I79_023237, Leucine-rich repeat-containing protein 47, Cricetulus griseus

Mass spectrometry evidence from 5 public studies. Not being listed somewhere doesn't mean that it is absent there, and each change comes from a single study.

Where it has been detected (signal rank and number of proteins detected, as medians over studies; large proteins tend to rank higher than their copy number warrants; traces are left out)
CHO cells  no. 400 of 1100 (1 study)
CHO-K1 cells  no. 860 of 4400 (3 studies, 470 to 1300)
CHO-K1GS cells  no. 1400 of 4700 (1 study)

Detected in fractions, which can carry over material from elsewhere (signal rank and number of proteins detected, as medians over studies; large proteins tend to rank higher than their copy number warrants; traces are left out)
CHO cells, subcellular fractions pooled  no. 870 of 4600 (1 study)